== Plasmodium falciparum PF3D7_1316500 – Pre-mRNA-processing factor 40, putative ==

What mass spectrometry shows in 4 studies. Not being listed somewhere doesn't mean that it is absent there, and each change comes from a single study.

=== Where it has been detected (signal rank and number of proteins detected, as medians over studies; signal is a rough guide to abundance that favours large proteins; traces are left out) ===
- cultured cells: rank 1100 of 3800 (2 studies, 1100 to 1200)
- gametocytes: rank 1200 of 3300 (2 studies, 650 to 1700)
- asexual blood stage (Plasmodium falciparum with Homo sapiens): rank 3700 of 5900 (1 study)